## PPA1 inorganic diphosphatase in Felis catus

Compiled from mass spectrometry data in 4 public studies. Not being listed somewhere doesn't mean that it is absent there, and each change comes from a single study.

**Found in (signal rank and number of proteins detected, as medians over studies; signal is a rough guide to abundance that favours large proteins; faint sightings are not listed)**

- oocytes; no. 37 of 3200 (1 study)
- renal medulla; no. 140 of 2400 (1 study)
- renal cortex; no. 190 of 2600 (1 study)
- brain; no. 190 of 1300 (1 study)
- connective tissue; no. 840 of 1800 (1 study)